Caenorhabditis elegans his-57 Histone H2A [J7SA65]

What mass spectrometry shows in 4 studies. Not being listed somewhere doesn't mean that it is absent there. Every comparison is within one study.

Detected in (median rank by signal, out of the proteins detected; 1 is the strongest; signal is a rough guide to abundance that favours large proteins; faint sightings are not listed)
- whole animal: no. 470 of 4100 (2 studies, 180 to 750)
- dauer larva: no. 980 of 3100 (1 study)
- larva: no. 1300 of 3300 (1 study)
- young adult: no. 2100 of 5400 (1 study)